Heterochromatin protein 1-binding protein 3 (HP1BP3), Oryctolagus cuniculus [A0A5F9CYK3]

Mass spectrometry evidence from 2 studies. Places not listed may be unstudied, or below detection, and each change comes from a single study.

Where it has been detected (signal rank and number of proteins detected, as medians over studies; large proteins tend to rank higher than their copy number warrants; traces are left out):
  liver	no. 300 of 1100 (1 study)
  liver (Oryctolagus cuniculus with Rabbit haemorrhagic disease virus)	no. 340 of 1200 (1 study)
  heart left ventricle	no. 1000 of 4300 (1 study)